NSUN2 – NOP2/Sun RNA methyltransferase 2 in Chlorocebus sabaeus [A0A0D9RXN5]

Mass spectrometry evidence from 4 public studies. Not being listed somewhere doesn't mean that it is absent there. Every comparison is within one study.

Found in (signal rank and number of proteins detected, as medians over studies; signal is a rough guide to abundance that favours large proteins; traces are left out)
- Vero E6 cells (Chlorocebus sabaeus with Severe acute respiratory syndrome coronavirus 2); no. 590 of 4400 (3 studies, 450 to 1100)
- Vero E6 cells; no. 640 of 5100 (2 studies, 520 to 750)
- COS-7 cells; no. 960 of 7900 (1 study)